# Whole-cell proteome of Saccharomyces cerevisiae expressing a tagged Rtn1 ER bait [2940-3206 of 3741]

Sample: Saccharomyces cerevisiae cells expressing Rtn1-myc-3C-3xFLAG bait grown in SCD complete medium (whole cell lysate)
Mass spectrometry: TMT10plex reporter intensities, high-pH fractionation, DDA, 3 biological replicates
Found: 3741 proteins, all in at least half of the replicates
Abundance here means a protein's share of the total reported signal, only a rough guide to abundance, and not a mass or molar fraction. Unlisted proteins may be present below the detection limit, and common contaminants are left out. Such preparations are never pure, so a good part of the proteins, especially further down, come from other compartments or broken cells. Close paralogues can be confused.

| rank | gene name | description | amount (ppm) | known location |
| --- | --- | --- | --- | --- |
| 2940 | KAR3 | Kinesin-like protein KAR3 | 40 | cytoplasm and cytoskeleton |
| 2941 | CLP1 | mRNA cleavage and polyadenylation factor CLP1 | 40 | nucleus |
| 2942 | LAA2 | Clathrin adapter accessory protein LAA2 | 40 | cytoplasmic vesicle and clathrin-coated vesicle |
| 2943 | MRS4 | Mitochondrial RNA-splicing protein MRS4 | 40 | mitochondrion |
| 2944 | VTS1 | RNA-binding protein VTS1 | 40 | cytoplasm and cytosol |
| 2945 | ARE1 | Sterol O-acyltransferase 1 | 40 | endoplasmic reticulum |
| 2946 | RGI1 | Respiratory growth induced protein 1 | 40 | cell membrane |
| 2947 | MST1 | Threonine--tRNA ligase, mitochondrial | 40 | mitochondrion |
| 2948 | MSD1 | Aspartate--tRNA ligase, mitochondrial | 40 | mitochondrion |
| 2949 | LRG1 | Rho-GTPase-activating protein LRG1 | 39 | cytoplasm and bud |
| 2950 | MSN4 | Zinc finger protein MSN4 | 39 | cytoplasm and nucleus |
| 2951 | PEX29 | Peroxisomal membrane protein PEX29 | 39 | peroxisome |
| 2952 | DLS1 | Protein DLS1 | 39 | nucleus |
| 2953 | ATG8 | Autophagy-related protein 8 | 39 | cytoplasmic vesicle and cvt vesicle membrane |
| 2954 | TVP23 | Golgi apparatus membrane protein TVP23 | 39 | Golgi |
| 2955 | LST4 | Protein LST4 | 39 |  |
| 2956 | RPC25 | DNA-directed RNA polymerase III subunit RPC8 | 39 | nucleus |
| 2957 | LSM7 | LSM complex subunit LSM7 | 39 | nucleus and nucleolus |
| 2958 | MAD2 | Mitotic spindle checkpoint component MAD2 | 39 | nucleus |
| 2959 | TPO5 | Polyamine transporter TPO5 | 39 | Golgi |
| 2960 | SWD1 | COMPASS component SWD1 | 39 | nucleus and chromosome |
| 2961 | PAD1 | Flavin prenyltransferase PAD1, mitochondrial | 39 | mitochondrion |
| 2962 | HST2 | NAD-dependent protein deacetylase HST2 | 39 | cytoplasm and nucleus |
| 2963 | MPM1 | Mitochondrial peculiar membrane protein 1 | 39 | mitochondrion |
| 2964 | VMA22 | Vacuolar ATPase assembly protein VMA22 | 39 |  |
| 2965 | DUS1 | tRNA-dihydrouridine(16/17) synthase [NAD(P)(+)] | 39 |  |
| 2966 | COT1 | Vacuolar zinc transporter COT1 | 39 | vacuole |
| 2967 | PMT5 | Dolichyl-phosphate-mannose--protein mannosyltransferase 5 | 39 | endoplasmic reticulum |
| 2968 | YBR085C-A | Uncharacterized protein YBR085C-A | 39 | cytoplasm and nucleus |
| 2969 | RRT8 | Outer spore wall protein RRT8 | 39 | prospore membrane and lipid droplet |
| 2970 | VPH2 | Vacuolar ATPase assembly integral membrane protein VPH2 | 39 | endoplasmic reticulum |
| 2971 | SIF2 | SIR4-interacting protein SIF2 | 39 | nucleus |
| 2972 | PEX8 | Peroxisomal biogenesis factor 8 | 38 | peroxisome |
| 2973 | AIM17 | Probable oxidoreductase AIM17 | 38 | mitochondrion |
| 2974 | SFT1 | Protein transport protein SFT1 | 38 | Golgi |
| 2975 | DGK1 | CTP-dependent diacylglycerol kinase 1 | 38 | endoplasmic reticulum and nucleus |
| 2976 | UNG1 | Uracil-DNA glycosylase | 38 | mitochondrion and nucleus |
| 2977 | ECM3 | Protein ECM3 | 38 | endoplasmic reticulum |
| 2978 | YBL029C-A | UPF0768 protein YBL029C-A | 38 | cell membrane |
| 2979 | CWC24 | Pre-mRNA-splicing factor CWC24 | 38 | nucleus |
| 2980 | MIL1 | Probable lipase MIL1 | 38 | Golgi and early endosome membrane |
| 2981 | ARC19 | Actin-related protein 2/3 complex subunit 4 | 38 | cytoplasm and cytoskeleton |
| 2982 | GNT1 | Glucose N-acetyltransferase 1 | 38 | Golgi and vacuole |
| 2983 | MED7 | Mediator of RNA polymerase II transcription subunit 7 | 38 | nucleus |
| 2984 | SRL2 | Protein SRL2 | 38 | cytoplasm and nucleus |
| 2985 | SOK1 | Protein SOK1 | 38 | nucleus |
| 2986 | MRPS9 | Small ribosomal subunit protein uS9m | 38 | mitochondrion |
| 2987 | BCH2 | Protein BCH2 | 38 | Golgi |
| 2988 | SFP1 | Transcription factor SFP1 | 38 | cytoplasm and nucleus |
| 2989 | GPI12 | N-acetylglucosaminyl-phosphatidylinositol de-N-acetylase | 38 | endoplasmic reticulum |
| 2990 | PDC2 | Protein PDC2 | 38 |  |
| 2991 | DCC1 | Sister chromatid cohesion protein DCC1 | 38 |  |
| 2992 | MRX9 | MIOREX complex component 9 | 38 | mitochondrion |
| 2993 | NUT2 | Mediator of RNA polymerase II transcription subunit 10 | 38 | nucleus |
| 2994 | ATG11 | Autophagy-related protein 11 | 38 | preautophagosomal structure membrane and vacuole |
| 2995 | MNL1 | ER degradation-enhancing alpha-mannosidase-like protein 1 | 38 | endoplasmic reticulum |
| 2996 | GND2 | 6-phosphogluconate dehydrogenase, decarboxylating 2 | 38 |  |
| 2997 | SLI15 | Inner centromere protein SLI15 | 38 | nucleus and cytoplasm |
| 2998 | YBL055C | Deoxyribonuclease Tat-D | 38 | cytoplasm |
| 2999 | OCA1 | Putative tyrosine-protein phosphatase OCA1 | 38 | cytoplasm |
| 3000 | RTK1 | Probable serine/threonine-protein kinase RTK1 | 38 |  |
| 3001 | ICP55 | Intermediate cleaving peptidase 55 | 38 | nucleus and mitochondrion |
| 3002 | ROD1 | Protein ROD1 | 37 | membrane |
| 3003 | POP4 | RNases MRP/P 32.9 kDa subunit | 37 | nucleus |
| 3004 | CDC7 | Cell division control protein 7 | 37 |  |
| 3005 | YCH1 | CDC25-like phosphatase YCH1 | 37 | cytoplasm and nucleus |
| 3006 | RQT4 | RQC trigger complex subunit RQT4 | 37 | cytoplasm and cytosol |
| 3007 | RAD7 | DNA repair protein RAD7 | 37 |  |
| 3008 | YNL208W | Uncharacterized protein YNL208W | 37 | mitochondrion |
| 3009 | SPP381 | Pre-mRNA-splicing factor SPP381 | 37 | nucleus |
| 3010 | PIF1 | ATP-dependent DNA helicase PIF1 | 37 | nucleus and nucleolus |
| 3011 | RCO1 | Transcriptional regulatory protein RCO1 | 37 | nucleus |
| 3012 | MED2 | Mediator of RNA polymerase II transcription subunit 2 | 37 | nucleus |
| 3013 | PFK26 | 6-phosphofructo-2-kinase 1 | 37 |  |
| 3014 | MET1 | Uroporphyrinogen-III C-methyltransferase | 37 |  |
| 3015 | VBA4 | Vacuolar basic amino acid transporter 4 | 37 | vacuole |
| 3016 | SCD5 | Protein SCD5 | 37 | membrane |
| 3017 | BDH2 | Probable diacetyl reductase [(R)-acetoin forming] 2 | 37 | cytoplasm and nucleus |
| 3018 | YSC83 | UPF0744 protein YSC83 | 37 | mitochondrion |
| 3019 | MGR3 | Mitochondrial inner membrane i-AAA protease supercomplex subunit MGR3 | 37 | mitochondrion |
| 3020 | VPS30 | Vacuolar protein sorting-associated protein 30 | 37 | endosome membrane and vacuole |
| 3021 | PRP9 | Pre-mRNA-splicing factor PRP9 | 37 | nucleus |
| 3022 | PEX10 | Peroxisome biogenesis factor 10 | 36 | peroxisome |
| 3023 | VCX1 | Vacuolar calcium ion transporter | 36 | vacuole |
| 3024 | TRZ1 | Ribonuclease Z | 36 | cytoplasm and nucleus |
| 3025 | CYT1 | Cytochrome c1, heme protein, mitochondrial | 36 | mitochondrion |
| 3026 | LOA1 | Lysophosphatidic acid:oleoyl-CoA acyltransferase 1 | 36 | lipid droplet and endoplasmic reticulum |
| 3027 | YIL077C | PUP1 protein homolog | 36 | mitochondrion |
| 3028 | BUR2 | Protein BUR2 | 36 | nucleus |
| 3029 | MAK10 | N-alpha-acetyltransferase 35, NatC auxiliary subunit | 36 | cytoplasm |
| 3030 | HO | Homothallic switching endonuclease | 36 | nucleus |
| 3031 | SMB1 | Small nuclear ribonucleoprotein-associated protein B | 36 | nucleus and cytoplasm |
| 3032 | RPM2 | Ribonuclease P protein component, mitochondrial | 36 | mitochondrion |
| 3033 | TIM22 | Mitochondrial import inner membrane translocase subunit TIM22 | 36 | mitochondrion |
| 3034 | YEA6 | Mitochondrial nicotinamide adenine dinucleotide transporter 2 | 36 | mitochondrion |
| 3035 | LIP2 | Octanoyltransferase, mitochondrial | 36 | mitochondrion |
| 3036 | THP3 | Protein THP3 | 35 | nucleus |
| 3037 | SKN7 | Transcription factor SKN7 | 35 | nucleus |
| 3038 | CCC2 | Copper-transporting ATPase | 35 | Golgi |
| 3039 | YDR222W | SVF1-like protein YDR222W | 35 | cytoplasm |
| 3040 | MAG2 | E3 ubiquitin-protein ligase MAG2 | 35 | cytoplasm |
| 3041 | SAT4 | Serine/threonine-protein kinase HAL4/SAT4 | 35 |  |
| 3042 | GRX6 | Monothiol glutaredoxin-6 | 35 | vacuole |
| 3043 | PLP1 | Phosducin-like protein 1 | 35 | cytoplasm |
| 3044 | BER1 | SRR1-like protein BER1 | 35 | cytoplasm and cytoskeleton |
| 3045 | SEC11 | Signal peptidase complex catalytic subunit SEC11 | 35 | endoplasmic reticulum |
| 3046 | BSC6 | Bypass of stop codon protein 6 | 35 | Golgi |
| 3047 | SSU1 | Sulfite efflux pump SSU1 | 35 | cell membrane |
| 3048 | GLE1 | mRNA export factor GLE1 | 35 | nucleus and nuclear pore complex |
| 3049 | YLR345W | Putative 6-phosphofructo-2-kinase/fructose-2,6-bisphosphatase YLR345W | 35 | cytoplasm |
| 3050 | YCR023C | Major facilitator superfamily domain-containing protein YCR023C | 35 | membrane |
| 3051 | YPQ1 | Vacuolar lysine transporter YPQ1 | 35 | vacuole |
| 3052 | PPN2 | Zinc-dependent endopolyphosphatase | 35 | vacuole |
| 3053 | AIR1 | Protein AIR1 | 35 | cytoplasm and nucleus |
| 3054 | ARA2 | D-arabinose 1-dehydrogenase | 34 |  |
| 3055 | MSF1 | Phenylalanine--tRNA ligase, mitochondrial | 34 | mitochondrion |
| 3056 | BAS1 | Myb-like DNA-binding protein BAS1 | 34 | nucleus |
| 3057 | PKH2 | Serine/threonine-protein kinase PKH2 | 34 | nucleus and cytoplasm |
| 3058 | PEX5 | Peroxisomal targeting signal receptor | 34 | cytoplasm and cytosol |
| 3059 | TPT1 | tRNA 2'-phosphotransferase | 34 |  |
| 3060 | VHT1 | Vitamin H transporter | 34 | cell membrane |
| 3061 | HIT1 | Protein HIT1 | 34 |  |
| 3062 | RAD33 | DNA repair protein RAD33 | 34 | nucleus |
| 3063 | SNP1 | U1 small nuclear ribonucleoprotein 70 kDa homolog | 34 | nucleus |
| 3064 | IGO2 | mRNA stability protein IGO2 | 34 | cytoplasm and nucleus |
| 3065 | AIM36 | Altered inheritance of mitochondria protein 36, mitochondrial | 34 | mitochondrion |
| 3066 | ERV1 | Mitochondrial FAD-linked sulfhydryl oxidase ERV1 | 34 | mitochondrion |
| 3067 | RAM1 | Protein farnesyltransferase subunit beta | 34 | cytoplasm |
| 3068 | HFI1 | SAGA complex subunit HFI1 | 34 | nucleus |
| 3069 | ALG3 | Dol-P-Man:Man(5)GlcNAc(2)-PP-Dol alpha-1,3-mannosyltransferase | 34 | endoplasmic reticulum |
| 3070 | YSH1 | Endoribonuclease YSH1 | 34 | nucleus |
| 3071 | SHO1 | High osmolarity signaling protein SHO1 | 34 | cell membrane and bud |
| 3072 | YCL012C | UPF0357 protein YCL012C | 34 |  |
| 3073 | AEP2 | ATPase expression protein 2, mitochondrial | 34 | mitochondrion |
| 3074 | SNA3 | Protein SNA3 | 34 | membrane and late endosome membrane |
| 3075 | YJU2 | Splicing factor YJU2 | 34 | nucleus |
| 3076 | VAC7 | Vacuolar segregation protein 7 | 34 | vacuole |
| 3077 | MUM2 | Protein MUM2 | 34 | cytoplasm and nucleus |
| 3078 | NTH2 | Probable trehalase | 34 |  |
| 3079 | IES3 | Ino eighty subunit 3 | 34 | nucleus |
| 3080 | MMT1 | Mitochondrial metal transporter 1 | 33 | mitochondrion |
| 3081 | GZF3 | Protein GZF3 | 33 | nucleus |
| 3082 | SAP30 | Transcriptional regulatory protein SAP30 | 33 | nucleus |
| 3083 | KTR5 | Probable mannosyltransferase KTR5 | 33 | membrane |
| 3084 | THI6 | Thiamine biosynthetic bifunctional enzyme | 33 |  |
| 3085 | VFA1 | VPS4-associated protein 1 | 33 | cytoplasm and endosome |
| 3086 | MTR3 | Exosome complex component MTR3 | 33 | cytoplasm and nucleus |
| 3087 | GTR2 | GTP-binding protein GTR2 | 33 | vacuole |
| 3088 | AKR1 | Palmitoyltransferase AKR1 | 33 | early endosome membrane and Golgi |
| 3089 | RAD59 | DNA repair protein RAD59 | 33 | nucleus |
| 3090 | TAF11 | Transcription initiation factor TFIID subunit 11 | 33 | nucleus |
| 3091 | PRP6 | Pre-mRNA-splicing factor 6 | 33 | nucleus |
| 3092 | SPC19 | DASH complex subunit SPC19 | 33 | nucleus and cytoplasm |
| 3093 | CYC1 | Cytochrome c isoform 1 | 33 | mitochondrion |
| 3094 | AIM25 | Altered inheritance rate of mitochondria protein 25 | 33 | mitochondrion |
| 3095 | MNL2 | Putative endoplasmic reticulum mannosidase MNL2 | 33 | endoplasmic reticulum |
| 3096 | OPT1 | Oligopeptide transporter 1 | 33 | cell membrane |
| 3097 | CDC23 | Anaphase-promoting complex subunit CDC23 | 33 | nucleus and chromosome |
| 3098 | NNR1 | NAD(P)H-hydrate epimerase | 33 | cytoplasm and mitochondrion |
| 3099 | PPA2 | Inorganic pyrophosphatase, mitochondrial | 32 | mitochondrion |
| 3100 | POP6 | Ribonucleases P/MRP protein subunit POP6 | 32 | nucleus |
| 3101 | DAL81 | Transcriptional activator protein DAL81 | 32 | nucleus |
| 3102 | ASK1 | DASH complex subunit ASK1 | 32 | nucleus and cytoplasm |
| 3103 | UBX3 | UBX domain-containing protein 3 | 32 | cytoplasm |
| 3104 | PTP1 | Tyrosine-protein phosphatase 1 | 32 | cytoplasm |
| 3105 | HFA1 | Acetyl-CoA carboxylase, mitochondrial | 32 | mitochondrion |
| 3106 | MAK3 | N-alpha-acetyltransferase 30 | 32 | cytoplasm and nucleus |
| 3107 | FYV8 | Protein FYV8 | 32 |  |
| 3108 | NRT1 | Nicotinamide riboside transporter 1 | 32 | cell membrane |
| 3109 | RBD2 | Rhomboid-type serine protease 2 | 32 | Golgi |
| 3110 | SWR1 | Helicase SWR1 | 32 | nucleus |
| 3111 | CAN1 | Arginine permease CAN1 | 32 | cell membrane and endosome membrane |
| 3112 | OST5 | Dolichyl-diphosphooligosaccharide--protein glycosyltransferase subunit OST5 | 32 | endoplasmic reticulum |
| 3113 | DMA2 | E3 ubiquitin-protein ligase DMA2 | 32 | cytoplasm |
| 3114 | YDR262W | FAS1 domain-containing protein YDR262W | 32 | vacuole |
| 3115 | YML018C | Uncharacterized vacuolar membrane protein YML018C | 32 | vacuole |
| 3116 | YGR122W | Uncharacterized protein YGR122W | 32 |  |
| 3117 | ISY1 | Pre-mRNA-splicing factor ISY1 | 32 | cytoplasm and nucleus |
| 3118 | YTH1 | mRNA 3'-end-processing protein YTH1 | 32 | nucleus |
| 3119 | EAR1 | Protein EAR1 | 32 | endosome membrane and vacuole |
| 3120 | CMC1 | COX assembly mitochondrial protein | 32 | mitochondrion |
| 3121 | CST26 | 2-acyl-1-lysophosphatidylinositol acyltransferase | 32 | lipid droplet |
| 3122 | YBR197C | Uncharacterized protein YBR197C | 32 |  |
| 3123 | SSN2 | Mediator of RNA polymerase II transcription subunit 13 | 32 | nucleus |
| 3124 | YNR040W | Uncharacterized protein YNR040W | 32 |  |
| 3125 | PET54 | Protein PET54 | 31 | mitochondrion |
| 3126 | YHR202W | Uncharacterized protein YHR202W | 31 | vacuole |
| 3127 | FRT1 | Protein HPH1 | 31 | endoplasmic reticulum |
| 3128 | GCR2 | Glycolytic genes transcriptional activator GCR2 | 31 | nucleus |
| 3129 | TAZ1 | Tafazzin | 31 | mitochondrion |
| 3130 | ADA2 | SAGA complex subunit ADA2 | 31 | nucleus |
| 3131 | COG4 | Conserved oligomeric Golgi complex subunit 4 | 31 | Golgi |
| 3132 | YMR160W | Uncharacterized protein YMR160W | 31 |  |
| 3133 | EAF7 | Chromatin modification-related protein EAF7 | 31 | nucleus |
| 3134 | NUR1 | Nuclear rim protein 1 | 31 | nucleus |
| 3135 | APJ1 | J domain-containing protein APJ1 | 31 | cytoplasm and nucleus |
| 3136 | MTF2 | Mitochondrial translation factor 2 | 31 | mitochondrion |
| 3137 | ERG28 | Ergosterol biosynthetic protein 28 | 31 | endoplasmic reticulum |
| 3138 | MRPS12 | Small ribosomal subunit protein uS12m | 31 | mitochondrion |
| 3139 | RFA2 | Replication factor A protein 2 | 31 | nucleus |
| 3140 | MFB1 | Mitochondrial F-box protein MFB1 | 31 | mitochondrion |
| 3141 | LST8 | Target of rapamycin complex subunit LST8 | 31 | cell membrane and vacuole |
| 3142 | AVT3 | Vacuolar amino acid transporter 3 | 31 | vacuole |
| 3143 | HSH49 | Protein HSH49 | 31 | nucleus |
| 3144 | YVC1 | Calcium channel YVC1 | 31 | vacuole |
| 3145 | ZRT1 | Zinc-regulated transporter 1 | 31 | membrane |
| 3146 | SYN8 | Syntaxin-8 | 31 | endosome membrane |
| 3147 | PXP1 | 2-hydroxyacyl-CoA lyase | 31 | cytoplasm and peroxisome |
| 3148 | LCB3 | Dihydrosphingosine 1-phosphate phosphatase LCB3 | 31 | endoplasmic reticulum |
| 3149 | MED11 | Mediator of RNA polymerase II transcription subunit 11 | 31 | nucleus |
| 3150 | VAM6 | Vacuolar morphogenesis protein 6 | 31 | vacuole |
| 3151 | FIR1 | Factor interacting with REF2 | 31 | bud neck |
| 3152 | YDL157C | Uncharacterized protein YDL157C, mitochondrial | 31 | mitochondrion |
| 3153 | NSE4 | Non-structural maintenance of chromosome element 4 | 31 | nucleus |
| 3154 | SND1 | SRP-independent targeting protein 1 | 31 | cytoplasm |
| 3155 | SPT23 | Protein SPT23 | 31 |  |
| 3156 | EMC3 | ER membrane protein complex subunit 3 | 31 | endoplasmic reticulum |
| 3157 | CCE1 | Cruciform cutting endonuclease 1, mitochondrial | 30 | mitochondrion |
| 3158 | SNL1 | HSP70 co-chaperone SNL1 | 30 | endoplasmic reticulum and nucleus |
| 3159 | CAC2 | Chromatin assembly factor 1 subunit B | 30 | nucleus |
| 3160 | LEA1 | U2 small nuclear ribonucleoprotein A' | 30 | nucleus |
| 3161 | GPI17 | GPI transamidase component GPI17 | 30 | endoplasmic reticulum |
| 3162 | MHF1 | Inner kinetochore subunit MHF1 | 30 |  |
| 3163 | YHR078W | Uncharacterized protein YHR078W | 30 | membrane |
| 3164 | YAT2 | Carnitine O-acetyltransferase YAT2 | 30 | cytoplasm |
| 3165 | AVT4 | Vacuolar amino acid transporter 4 | 30 | vacuole |
| 3166 | KTR7 | Probable mannosyltransferase KTR7 | 30 | membrane |
| 3167 | CSN12 | Cop9 signalosome complex subunit 12 | 30 | cytoplasm and nucleus |
| 3168 | TMN3 | Transmembrane 9 superfamily member 3 | 30 | Golgi |
| 3169 | YDR514C | Uncharacterized protein YDR514C | 30 | nucleus and mitochondrion |
| 3170 | HST1 | NAD-dependent protein deacetylase HST1 | 30 | nucleus |
| 3171 | MCM10 | Minichromosome maintenance protein 10 | 30 | nucleus |
| 3172 | PTR2 | Peptide transporter PTR2 | 30 | membrane |
| 3173 | RPP1 | Ribonuclease P/MRP protein subunit RPP1 | 30 | nucleus |
| 3174 | PSD2 | Phosphatidylserine decarboxylase proenzyme 2 | 30 | Golgi and endosome membrane |
| 3175 | HNM1 | Choline transporter | 30 | membrane |
| 3176 | ATP23 | Mitochondrial inner membrane protease ATP23 | 30 | mitochondrion |
| 3177 | TOD6 | Transcriptional regulatory protein TOD6 | 30 | cytoplasm and nucleus |
| 3178 | LSB6 | Phosphatidylinositol 4-kinase LSB6 | 30 | cell membrane and vacuole |
| 3179 | ASI2 | Protein ASI2 | 30 | nucleus |
| 3180 | SPC72 | Gamma tubulin complex adapter SPC72 | 30 | cytoplasm and cytoskeleton |
| 3181 | YIP5 | Protein YIP5 | 30 | membrane |
| 3182 | ENV10 | SRP-independent targeting protein 2 | 30 | endoplasmic reticulum |
| 3183 | SRB5 | Mediator of RNA polymerase II transcription subunit 18 | 29 | nucleus |
| 3184 | ATP10 | Mitochondrial ATPase complex subunit ATP10 | 29 | mitochondrion |
| 3185 | PEP7 | Vacuolar segregation protein PEP7 | 29 | vacuole |
| 3186 | PET8 | Putative mitochondrial carrier protein PET8 | 29 | mitochondrion |
| 3187 | DSS4 | Protein DSS4 | 29 |  |
| 3188 | AOS1 | DNA damage tolerance protein RHC31 | 29 |  |
| 3189 | TMN2 | Transmembrane 9 superfamily member 2 | 29 | vacuole |
| 3190 | MDM1 | Structural protein MDM1 | 29 | cytoplasm |
| 3191 | HEM25 | Mitochondrial glycine transporter | 29 | mitochondrion |
| 3192 | YBL086C | Uncharacterized protein YBL086C | 29 |  |
| 3193 | PIN3 | [PSI+] inducibility protein 3 | 29 | cytoplasm and nucleus |
| 3194 | SVP26 | Protein SVP26 | 29 | Golgi |
| 3195 | MIT1 | Transcriptional regulator MIT1 | 29 | cytoplasm and nucleus |
| 3196 | HXT3 | Low-affinity glucose transporter HXT3 | 29 | membrane |
| 3197 | BUD9 | Bud site selection protein 9 | 29 | cell membrane and bud neck |
| 3198 | WSC2 | Cell wall integrity and stress response component 2 | 29 | cell membrane |
| 3199 | DSS1 | Exoribonuclease II, mitochondrial | 29 | mitochondrion |
| 3200 | YGR117C | Uncharacterized protein YGR117C | 29 |  |
| 3201 | RPI1 | Negative RAS protein regulator protein | 29 | nucleus |
| 3202 | AGE1 | ADP-ribosylation factor GTPase-activating protein effector protein 1 | 29 | cytoplasm |
| 3203 | PMA2 | Plasma membrane ATPase 2 | 29 | cell membrane |
| 3204 | PHO87 | Inorganic phosphate transporter PHO87 | 29 | membrane |
| 3205 | ARL3 | ADP-ribosylation factor-like protein 3 | 29 | Golgi |
| 3206 | YNL050C | Uncharacterized protein YNL050C | 29 |  |